Title: Pseudomonas aeruginosa PA14_07430 Peptidase M60 domain-containing protein [A0A0H2ZLJ2]

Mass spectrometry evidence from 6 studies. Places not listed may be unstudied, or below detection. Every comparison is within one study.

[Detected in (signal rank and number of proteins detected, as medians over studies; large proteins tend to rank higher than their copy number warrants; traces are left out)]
- pellicle biofilm | no. 240 of 1800 (1 study)
- cultured cells | no. 1100 of 2600 (4 studies, 950 to 1600)

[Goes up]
- 10 µM calprotectin vs untreated, in Pseudomonas aeruginosa PA14 cells grown in metal-replete chemically defined medium: 3.4x (n=5)
- nutrient-replete growth vs 48 h nitrogen starvation, in Pseudomonas aeruginosa UCBPP-PA14 cells in MOPS minimal medium: 1.8x (n=4)

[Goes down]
- transition to carbon starvation (immediately after switch) vs 48 h nitrogen starvation, in Pseudomonas aeruginosa UCBPP-PA14 cells in MOPS minimal medium: 2.7x (n=4)
- 24 h carbon starvation (after nitrogen starvation) vs 48 h nitrogen starvation, in Pseudomonas aeruginosa UCBPP-PA14 cells in MOPS minimal medium: 2.9x (n=4)